Title: Cell division protein (PP_1998), Pseudomonas putida

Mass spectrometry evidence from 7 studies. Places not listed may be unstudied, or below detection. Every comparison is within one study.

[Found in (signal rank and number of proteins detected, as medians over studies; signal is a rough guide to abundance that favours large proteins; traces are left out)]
* cultured cells — rank 1200 of 1800 (7 studies, 890 to 1400)

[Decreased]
* gacA deletion vs parent strain, in engineered Pseudomonas putida KT2440 strain 2162 cells: quantified only in parent 2162 (n=4)
* acetate-evolved clone vs parental strain, both grown in 100 mM acetate, in genome-reduced Pseudomonas putida KT2440 SEM1.4 cells grown on acetate minimal medium: 2.3× (n=4)